== rbfA – Ribosome-binding factor A in Pseudomonas aeruginosa ==

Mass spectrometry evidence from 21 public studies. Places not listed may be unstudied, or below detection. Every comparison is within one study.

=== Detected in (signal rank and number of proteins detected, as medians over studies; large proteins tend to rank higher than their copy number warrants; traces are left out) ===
cultured cells (Pseudomonas aeruginosa with Pseudomonas phage WCHPA-P1) — no. 360 of 3400 (1 study)
cultured cells (Pseudomonas aeruginosa with Pseudomonas phage phiKZ) — no. 420 of 3000 (2 studies, 400 to 430)
cultured cells — no. 870 of 2700 (16 studies, middle half 680 to 960)
intracellular in epithelial cells (Pseudomonas aeruginosa with Homo sapiens) — no. 1300 of 4200 (1 study)

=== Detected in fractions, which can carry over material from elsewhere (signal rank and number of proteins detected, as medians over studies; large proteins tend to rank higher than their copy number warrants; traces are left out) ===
cultured cells, soluble fraction — no. 510 of 2200 (1 study)
cultured cells, membranes — no. 660 of 3600 (1 study)

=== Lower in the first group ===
Pseudomonas aeruginosa cultured in LB medium to early stationary phase; oxaborole-resistant mutant 5 vs wild type: 1.9× (n=4)
Pseudomonas aeruginosa cultured in LB medium to early stationary phase; oxaborole-resistant mutant 7 vs wild type: 1.9× (n=4)
Pseudomonas aeruginosa cultured in LB medium to early stationary phase; oxaborole-resistant mutant 11 vs wild type: 2× (n=4)
Pseudomonas aeruginosa PA14 liquid cultures; 6 h vs 1 h of growth: 1.8× (n=4)
Pseudomonas aeruginosa PA14 liquid cultures; 10 h vs 1 h of growth: 3.5× (n=4)